# Mus musculus Znf507 (Zinc finger protein 507) [Q6ZPY5]

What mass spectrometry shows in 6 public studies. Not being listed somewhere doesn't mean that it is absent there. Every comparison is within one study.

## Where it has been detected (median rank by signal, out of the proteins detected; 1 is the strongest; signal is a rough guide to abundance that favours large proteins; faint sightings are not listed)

pluripotent stem cells — #4800 of 7000 (1 study)

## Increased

CD8+ T cells from wild-type mice | CD3/CD28 stimulation for 48 h vs not stimulated, Foxk1 knockout | quantified only in KO 48 h (n=4)

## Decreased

mouse EPP2 pancreatic cancer cells with doxycycline-induced Cas9 | Elp3 knockout vs control, both with 50 nM rapamycin | 1.6-fold (n=5)
mouse EPP2 pancreatic cancer cells with doxycycline-induced Cas9 | 50 nM rapamycin (40 h) vs DMSO in Ctu1 knockout cells | 1.6-fold (n=5)

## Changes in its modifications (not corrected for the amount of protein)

S186 phosphorylation (Q6ZPY5): mouse Ba/F3 pro-B cells expressing JAK2 | JAK2 V617F vs wild-type JAK2, both untreated | 3.7-fold lower (n=4)
S186 phosphorylation (Q6ZPY5): mouse Ba/F3 pro-B cells expressing JAK2 | EPO vs untreated, wild-type JAK2 | 2.8-fold lower (n=4)
S376 phosphorylation (Q6ZPY5): mouse Ba/F3 cells expressing FLT3-ITD with the insertion in the juxtamembrane domain | quizartinib (24 h) vs untreated | 1.9-fold lower (n=4)
S475 phosphorylation (Q6ZPY5): Erk1-knockout, Erk2-null mouse embryonic stem cells expressing analogue-sensitive Erk2 Q103A and inducible cRAF-ErT2 | 1-NM-PP1 vs DMSO pretreatment, both with 4OHT induction | 1.7-fold lower (n=3)